o-Cresol sulfate

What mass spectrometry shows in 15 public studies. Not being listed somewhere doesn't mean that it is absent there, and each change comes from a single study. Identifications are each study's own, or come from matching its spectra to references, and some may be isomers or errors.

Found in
• blood plasma (Homo sapiens) — 7 studies
• blood serum (Mus musculus) — 3 studies
• blood serum (Homo sapiens) — 2 studies
• urine (Homo sapiens) — 2 studies
• blood plasma (Mus musculus) — 2 studies
• blood serum (Homo sapiens with Plasmodium falciparum) — 1 study
• blood plasma (Rattus norvegicus) — 1 study

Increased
• current smokers vs never smokers, in blood plasma of older adults from the COPDGene cohort: 3.3-fold (n=65)

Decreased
• Plasmodium falciparum malaria vs before infection, in serum of children: 2.9-fold (n=99)
• offspring high-fat diet vs control diet, mothers on control diet, in serum of adult male C57BL/6J mice: 2.2-fold (n=7)